== Proteins enriched or depleted in the vesicle fraction versus whole dog cerebrospinal fluid [1-264 of 529] ==

Pooled dog CSF was either digested whole or concentrated and passed through a size-exclusion column, keeping the vesicle-rich third fraction. Comparing the two shows which proteins travel with extracellular vesicles and which stay as soluble fluid proteins.

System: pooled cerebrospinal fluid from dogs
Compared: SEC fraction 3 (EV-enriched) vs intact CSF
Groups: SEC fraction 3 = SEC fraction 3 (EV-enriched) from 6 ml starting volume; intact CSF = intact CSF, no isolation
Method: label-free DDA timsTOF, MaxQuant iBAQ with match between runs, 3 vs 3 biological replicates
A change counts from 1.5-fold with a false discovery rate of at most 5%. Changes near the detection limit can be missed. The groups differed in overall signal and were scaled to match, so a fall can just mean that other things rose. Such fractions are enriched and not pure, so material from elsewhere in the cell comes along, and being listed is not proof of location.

Of 957 proteins tested, 284 were higher and 245 lower in “SEC fraction 3” than in “intact CSF”.

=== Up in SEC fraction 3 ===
ATP1A1 – Sodium/potassium-transporting ATPase subunit alpha-1  680×, 3/3 agree
ANXA1 – Annexin  330×, 2/2 agree
BPNT1 – 3(2), 5-bisphosphate nucleotidase 1  310×, 2/2 agree
ANXA2 – Annexin A2  280×, 3/3 agree
ATP1B1 – Sodium/potassium-transporting ATPase subunit beta  220×, 3/3 agree
COL7A1 – Collagen type VII alpha 1 chain  220×, 3/3 agree
DLA-DRB1 – MHC class II antigen beta chain  180×, 2/2 agree
ANXA6 – Annexin  170×, 3/3 agree
GSTM3 – Glutathione S-transferase  170×, 3/3 agree
SLC12A2 – Solute carrier family 12 member 2  160×, 3/3 agree
RAB2A – Ras-related protein Rab-2A  150×, 2/2 agree
SLC5A5 – Solute carrier family 5 member 5  130×, 3/3 agree
ATP2B3 – Calcium-transporting ATPase  130×, 3/3 agree
GNB1 – Guanine nucleotide-binding protein G(I)/G(S)/G(T) subunit beta-1  120×, 2/2 agree
CAPS – Calcyphosin  120×, 2/2 agree
CLTA – Clathrin light chain A  110×, 2/2 agree
ATP2B2 – Calcium-transporting ATPase  110×, 2/2 agree
DSP – Desmoplakin  100×, 3/3 agree
ARF3 – Uncharacterized protein  100×, 2/2 agree
PSMA7 – Proteasome 20S subunit alpha 7  88×, 2/2 agree
GPM6A – Glycoprotein M6A  88×, 2/2 agree
FABP4 – Adipocyte-type fatty acid-binding protein  87×, 2/2 agree
JUP – Junction plakoglobin  86×, 2/2 agree
TUBB4B – Tubulin beta chain  84×, 3/3 agree
EEF2 – Eukaryotic translation elongation factor 2  70×, 3/3 agree
HSPA1 – Heat shock 70 kDa protein 1  70×, 2/2 agree
HSP90AA1 – Heat shock protein 90 alpha family class A member 1  68×, 3/3 agree
PGD – 6-phosphogluconate dehydrogenase, decarboxylating  68×, 2/2 agree
YWHAH – Tyrosine 3-monooxygenase/tryptophan 5-monooxygenase activation protein eta  58×, 2/2 agree
PSMB5 – Proteasome subunit beta  57×, 2/2 agree
GDI2 – Rab GDP dissociation inhibitor beta  57×, 3/3 agree
PI4KA – Phosphatidylinositol 4-kinase alpha  57×, 3/3 agree
TUBB – Tubulin beta chain  56×, 3/3 agree
PSMA1 – Proteasome subunit alpha type  53×, 2/2 agree
DYNC2H1 – Cytoplasmic dynein 2 heavy chain 1  52×, 2/2 agree
LOC476315 – 2-phospho-D-glycerate hydro-lyase  52×, 3/3 agree
SLC20A2 – Phosphate transporter  51×, 2/2 agree
COL4A1 – Collagen type IV alpha 1 chain  51×, 3/3 agree
SLC6A20 – Solute carrier family 6 member 20  51×, 2/2 agree
PGK1 – Phosphoglycerate kinase  49×, 2/2 agree
ATP1A4 – Sodium/potassium-transporting ATPase subunit alpha  46×, 2/2 agree
ANXA11 – Annexin  46×, 3/3 agree
COL2A1 – Type IIA procollagen  44×, 2/2 agree
IFT122 – Intraflagellar transport protein 122 homolog  44×, 3/3 agree
RAB1A – Ras-related protein Rab-1A  43×, 3/3 agree
TUBA1B – Tubulin alpha chain  43×, 3/3 agree
VAT1L – Vesicle amine transport 1 like  41×, 2/2 agree
SSPO – SCO-spondin  40×, 3/3 agree
PDCD6IP – Programmed cell death 6 interacting protein  39×, 2/2 agree
COL4A2 – Collagen type IV alpha 2 chain  36×, 3/3 agree
MFGE8 – Milk fat globule EGF and factor V/VIII domain containing  35×, 3/3 agree
SLC9A3R1 – Na(+)/H(+) exchange regulatory cofactor NHE-RF  35×, 2/2 agree
CFP – Complement factor properdin  34×, 3/3 agree
DPYSL2 – Dihydropyrimidinase-related protein 2  34×, 3/3 agree
ACE – Angiotensin-converting enzyme  34×, 3/3 agree
ARG1 – Arginase  33×, 2/2 agree
CAPG – Macrophage-capping protein  32×, 2/2 agree
EZR – Ezrin  31×, 3/3 agree
VCP – 15S Mg(2+)-ATPase p97 subunit  31×, 2/2 agree
DNASE1L1 – Deoxyribonuclease  31×, 2/2 agree
IFT81 – Intraflagellar transport 81  30×, 2/2 agree
MOXD1 – Monooxygenase DBH like 1  30×, 3/3 agree
IFT74 – Intraflagellar transport 74  28×, 2/2 agree
RAB7A – Ras-related protein Rab-7a  27×, 2/2 agree
GPC4 – Glypican 4  27×, 2/2 agree
ANXA5 – Annexin  27×, 3/3 agree
PRKAR1A – Protein kinase cAMP-dependent type I regulatory subunit alpha  26×, 2/2 agree
BSG – Basigin  25×, 3/3 agree
HSPB1 – Heat shock protein beta-1  24×, 3/3 agree
TINAGL1 – Tubulointerstitial nephritis antigen like 1  24×, 3/3 agree
HSPA8 – Heat shock protein family A (Hsp70) member 8  24×, 3/3 agree
COL3A1 – Collagen type III alpha 1 chain  24×, 3/3 agree
SVEP1 – Sushi, von Willebrand factor type A, EGF and pentraxin domain containing 1  23×, 3/3 agree
CKB – Creatine kinase B-type  23×, 3/3 agree
RAB5A – Ras-related protein Rab-5A  22×, 2/2 agree
IFT172 – Intraflagellar transport 172  22×, 2/2 agree
ANPEP – Aminopeptidase N  22×, 2/2 agree
COL1A2 – Collagen alpha-2(I) chain  22×, 3/3 agree
LAMA4 – Laminin subunit alpha 4  22×, 3/3 agree
LOC491817 – Uncharacterized protein  21×, 2/2 agree
ITGB2 – Integrin beta  20×, 3/3 agree
TTC26 – Intraflagellar transport protein 56  20×, 3/3 agree
BLMH – Bleomycin hydrolase  20×, 2/2 agree
NASP – Alcohol dehydrogenase  20×, 2/2 agree
COL6A3 – Collagen type VI alpha 3 chain  19×, 3/3 agree
VCAN – Versican  19×, 3/3 agree
VWF – von Willebrand factor  19×, 3/3 agree
ST13 – TPR_REGION domain-containing protein  18×, 2/2 agree
IDH1 – Isocitrate dehydrogenase  18×, 2/2 agree
SSC5D – Scavenger receptor cysteine rich family member with 5 domains  18×, 3/3 agree
PTX3 – Pentraxin 3  18×, 2/2 agree
MELTF – Melanotransferrin  18×, 3/3 agree
NPTN – Neuroplastin  17×, 2/2 agree
CAND1 – Cullin associated and neddylation dissociated 1  17×, 2/2 agree
GPC6 – Uncharacterized protein  17×, 2/2 agree
ABI3BP – ABI family member 3 binding protein  16×, 3/3 agree
PSMB6 – Proteasome subunit beta  16×, 2/2 agree
S100A11 – Protein S100  16×, 2/2 agree
FBLN2 – Fibulin 2  16×, 3/3 agree
COL6A1 – Collagen type VI alpha 1 chain  16×, 3/3 agree
PTPRC – Protein-tyrosine-phosphatase  15×, 2/2 agree
PNP – Purine nucleoside phosphorylase  15×, 2/2 agree
DDAH2 – Dimethylargininase  15×, 2/2 agree
ADGRV1 – Adhesion G protein-coupled receptor V1  15×, 2/2 agree
CALM1 – Calmodulin 1  15×, 2/2 agree
YWHAE – 14_3_3 domain-containing protein  15×, 3/3 agree
CAT – Catalase  15×, 2/2 agree
ITGB1 – Integrin beta  14×, 2/2 agree
ENPP6 – Choline-specific glycerophosphodiester phosphodiesterase  14×, 3/3 agree
DHRS13 – Flotillin  14×, 2/2 agree
DYNLL2 – Dynein light chain  14×, 2/2 agree
RAB6A – RAB6A, member RAS oncogene family  14×, 3/3 agree
EHD1 – EH domain containing 1  14×, 2/2 agree

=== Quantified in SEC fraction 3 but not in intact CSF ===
KCNJ13 – Potassium inwardly rectifying channel subfamily J member 13  3/3 replicates
CYSTM1 – Cysteine-rich and transmembrane domain-containing protein 1  3/3 replicates
CA2 – Carbonic anhydrase  3/3 replicates
RAP1B – Uncharacterized protein  3/3 replicates
GNG12 – Guanine nucleotide-binding protein subunit gamma  3/3 replicates
GNB2 – G protein subunit beta 2  3/3 replicates
ATP1B3 – Sodium/potassium-transporting ATPase subunit beta  3/3 replicates
DYNLRB1 – Dynein light chain roadblock  3/3 replicates
RLBP1 – Retinaldehyde binding protein 1  3/3 replicates
S100A10 – Calpactin I light chain  3/3 replicates
CA4 – Carbonic anhydrase  3/3 replicates
DLA-DRA – Ig-like domain-containing protein  3/3 replicates
GNAS – Guanine nucleotide-binding protein G(s) subunit alpha  3/3 replicates
GNAI3 – G protein subunit alpha i3  3/3 replicates
CD9 – Tetraspanin  3/3 replicates
ARF6 – ADP ribosylation factor 6  3/3 replicates
S100A1 – Protein S100  3/3 replicates
GNAQ – Guanine nucleotide-binding protein G(q) subunit alpha  3/3 replicates
HRAS – HRas proto-oncogene, GTPase  3/3 replicates
ARL13B – ADP ribosylation factor like GTPase 13B  3/3 replicates
CAP1 – Adenylyl cyclase-associated protein  3/3 replicates
PAFAH1B2 – Platelet activating factor acetylhydrolase 1b catalytic subunit 2  3/3 replicates
IFT57 – Intraflagellar transport protein 57 homolog  3/3 replicates
PLSCR3 – Phospholipid scramblase  3/3 replicates
NME2 – Nucleoside diphosphate kinase B  3/3 replicates
IL34 – Interleukin 34  3/3 replicates
LOC100855913 – Myeloid associated differentiation marker  3/3 replicates
CCDC92 – Coiled-coil domain containing 92  3/3 replicates
CHODL – Chondrolectin  3/3 replicates
RRAS – RAS related  3/3 replicates
ELOB – Elongin B  3/3 replicates
LIN7C – Uncharacterized protein  3/3 replicates
php – Phospholipid hydroperoxide glutathione peroxidase  3/3 replicates
LOC100688446 – Uncharacterized protein  3/3 replicates
CAPZB – F-actin-capping protein subunit beta  3/3 replicates
IFT80 – WD_REPEATS_REGION domain-containing protein  3/3 replicates
RAP1A – RAP1A, member of RAS oncogene family  3/3 replicates
GNB4 – G protein subunit beta 4  3/3 replicates
PRPS1 – Phosphoribosyl pyrophosphate synthetase 1  3/3 replicates

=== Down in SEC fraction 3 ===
GPR37 – G protein-coupled receptor 37  69×, 3/3 agree
RNASET2 – Uncharacterized protein  54×, 2/2 agree
ADGRL1 – Adhesion G protein-coupled receptor L1  49×, 2/2 agree
CADM1 – Cell adhesion molecule 1  40×, 3/3 agree
MST1 – Macrophage stimulating 1  32×, 2/2 agree
TTC7B – Tetratricopeptide repeat domain 7B  31×, 3/3 agree
PKIB – cAMP-dependent protein kinase inhibitor beta  31×, 2/2 agree
PENK – Leu-enkephalin  28×, 3/3 agree
CTSB – Cathepsin B  26×, 3/3 agree
PTPRN2 – Protein tyrosine phosphatase receptor type N2  26×, 3/3 agree
TREM2 – Triggering receptor expressed on myeloid cells 2  25×, 3/3 agree
CEL – Carboxyl ester lipase  25×, 3/3 agree
CTSS – Cathepsin S  25×, 2/2 agree
WFDC2 – WAP four-disulfide core domain protein 2  22×, 3/3 agree
CD93 – CD93 molecule  20×, 3/3 agree
GAP43 – Axonal membrane protein GAP-43  20×, 2/2 agree
CHGB – Chromogranin B  19×, 3/3 agree
PIK3IP1 – Phosphoinositide-3-kinase interacting protein 1  18×, 3/3 agree
FGFR3 – Fibroblast growth factor receptor  17×, 2/2 agree
PRRT3 – Proline rich transmembrane protein 3  16×, 3/3 agree
MOG – Myelin oligodendrocyte glycoprotein  15×, 3/3 agree
CD44 – CD44 antigen  15×, 3/3 agree
TTC7A – Tetratricopeptide repeat domain 7A  14×, 2/2 agree
IGFBP6 – Insulin like growth factor binding protein 6  13×, 3/3 agree
ACHE – Carboxylic ester hydrolase  13×, 3/3 agree
F11R – Junctional adhesion molecule 1  13×, 3/3 agree
PDGFB – Platelet-derived growth factor subunit B  13×, 3/3 agree
TGOLN2 – Uncharacterized protein  13×, 3/3 agree
F1PUV8 – Uncharacterized protein  13×, 3/3 agree
A0A5F4DGD5 – Ig-like domain-containing protein  13×, 2/2 agree
ITM2B – Integral membrane protein 2  13×, 3/3 agree
LGMN – Asparaginyl endopeptidase  13×, 3/3 agree
GALNT2 – Polypeptide N-acetylgalactosaminyltransferase  13×, 3/3 agree
SPINT2 – Serine peptidase inhibitor, Kunitz type 2  12×, 2/2 agree
LYVE1 – Lymphatic vessel endothelial hyaluronan receptor 1  12×, 3/3 agree
CALY – Calcyon neuron specific vesicular protein  12×, 3/3 agree
IGKC – Immunoglobulin kappa constant  12×, 3/3 agree
SLC38A10 – Solute carrier family 38 member 10  12×, 3/3 agree
LYZF1 – Lysozyme C, spleen isozyme  12×, 3/3 agree
F13B – Coagulation factor XIII B chain  12×, 3/3 agree
NPC2 – NPC intracellular cholesterol transporter 2  11×, 3/3 agree
SEMA6D – Semaphorin 6D  11×, 2/2 agree
SEMA3B – Semaphorin 3B  11×, 2/2 agree
RAB1 – Ribonuclease A B1  10×, 3/3 agree
CDH5 – Cadherin-5  10×, 3/3 agree
PEBP4 – Phosphatidylethanolamine binding protein 4  10×, 3/3 agree
IGFBP2 – Insulin-like growth factor-binding protein 2  10×, 3/3 agree
MAG – Myelin associated glycoprotein  9.9×, 2/2 agree
SPP1 – Secreted phosphoprotein 1  9.9×, 3/3 agree
GLDN – Gliomedin  9.9×, 2/2 agree
CPED1 – Cadherin like and PC-esterase domain containing 1  9.8×, 3/3 agree
CDH1 – Cadherin-1  9.6×, 3/3 agree
SEMA3G – Semaphorin 3G  9.2×, 3/3 agree
FCN2 – Fibrinogen C-terminal domain-containing protein  8.9×, 2/2 agree
IGFBP4 – Insulin-like growth factor-binding protein 4  8.8×, 3/3 agree
CHI3L1 – Chitinase-3-like protein 1  8.6×, 3/3 agree
SCG5 – C-terminal peptide  8.6×, 3/3 agree
AZGP1 – Alpha-2-glycoprotein 1, zinc-binding  8.5×, 3/3 agree
NOTCH1 – Neurogenic locus notch homolog protein 1  8.5×, 3/3 agree
A0A5F4DJ18 – Ig-like domain-containing protein  8.4×, 3/3 agree
SERPINF1 – Serpin family F member 1  8.4×, 3/3 agree
BTD – Biotinidase  8.3×, 3/3 agree
HGFAC – Hepatocyte growth factor activator serine proteases  8.3×, 3/3 agree
MAN2B1 – Alpha-mannosidase  8.1×, 3/3 agree
IGFBP7 – Insulin like growth factor binding protein 7  8.1×, 3/3 agree
KLK6 – Kallikrein-related peptidase 6  8×, 3/3 agree
CD163 – Scavenger receptor cysteine-rich type 1 protein M130  8×, 3/3 agree
SEMA7A – Semaphorin 7A  7.8×, 3/3 agree
LRG1 – Leucine rich alpha-2-glycoprotein 1  7.7×, 3/3 agree
A0A5F4CHU8 – Ig-like domain-containing protein  7.7×, 2/2 agree
CNDP1 – Carnosine dipeptidase 1  7.6×, 3/3 agree
NTRK2 – Neurotrophic receptor tyrosine kinase 2  7.6×, 3/3 agree
CTSC – Dipeptidyl peptidase 1  7.6×, 3/3 agree
FAM3C – Protein FAM3C  7.6×, 3/3 agree
CADM3 – Cell adhesion molecule 3  7.4×, 3/3 agree
LOC100685620 – Alpha-1-acid glycoprotein  7.4×, 3/3 agree
DLST – Dihydrolipoyllysine-residue succinyltransferase component of 2-oxoglutarate dehydrogenase complex, mitochondrial  7.3×, 2/2 agree
IGFALS – Insulin like growth factor binding protein acid labile subunit  7.3×, 3/3 agree
E2RCC8 – Uncharacterized protein  7.3×, 3/3 agree
CADM4 – Cell adhesion molecule 4  7.3×, 3/3 agree
SST – Somatostatin  7.3×, 3/3 agree
ENPP2 – Ectonucleotide pyrophosphatase/phosphodiesterase 2  7.2×, 3/3 agree
ECM1 – Uncharacterized protein  7.2×, 3/3 agree
A0A5F4C1S5 – Ig-like domain-containing protein  7.1×, 3/3 agree
FSTL1 – Follistatin like 1  7.1×, 3/3 agree
CBLN4 – Cerebellin 4 precursor  7×, 2/2 agree
P01785 – Ig heavy chain V region MOO  6.9×, 3/3 agree
A0A5F4D5I3 – Ig-like domain-containing protein  6.9×, 3/3 agree
J9NZT2 – Ig-like domain-containing protein  6.8×, 3/3 agree
GC – Gc-globulin  6.8×, 3/3 agree
HRG – Histidine rich glycoprotein  6.7×, 3/3 agree
MXRA8 – Matrix remodeling-associated protein 8  6.7×, 3/3 agree
APP – Amyloid-beta A4 protein  6.6×, 3/3 agree
CCN3 – Cellular communication network factor 3  6.6×, 3/3 agree
CTSL – Procathepsin L  6.5×, 3/3 agree
LOC479922 – Alpha-amylase  6.5×, 3/3 agree
F1PHL7 – IGv domain-containing protein  6.4×, 3/3 agree
VGF – VGF nerve growth factor inducible  6.3×, 3/3 agree
FGFR1 – Fibroblast growth factor receptor  6.2×, 3/3 agree
PDIA3 – Protein disulfide-isomerase  6.1×, 3/3 agree
A0A5F4CSD5 – Ig-like domain-containing protein  6.1×, 3/3 agree
CALR – Calreticulin  6.1×, 3/3 agree
LOC480601 – SCY domain-containing protein  6×, 3/3 agree
IGFBP5 – Insulin-like growth factor-binding protein 5  6×, 3/3 agree
RBP4 – Plasma retinol-binding protein  6×, 3/3 agree
B7-1 – T-cell co-stimulatory protein B7-1  5.9×, 3/3 agree
EFNB1 – Ephrin B1  5.9×, 3/3 agree
MAN2A1 – Alpha-mannosidase  5.9×, 3/3 agree
ARHGAP45 – Adipsin  5.8×, 3/3 agree
A0A5F4DJC7 – Ig-like domain-containing protein  5.8×, 3/3 agree
CREG1 – Cellular repressor of E1A stimulated genes 1  5.8×, 2/2 agree
A1BG – Alpha-1-B glycoprotein  5.7×, 3/3 agree

Rows higher in the vesicle fraction are mostly membrane and cytosolic cargo: sodium/potassium-ATPase subunits, annexins, G-protein subunits, clathrin light chain, Rab-2A and HSP70/HSP90. Soluble secreted neural proteins such as proenkephalin, chromogranin B and IGFBP6 are lower. Desmosomal proteins (desmoplakin, plakoglobin), collagen VII and FABP4 are also higher in the vesicle fraction; they may come from epithelial or adipose cells or from traces of tissue picked up during puncture.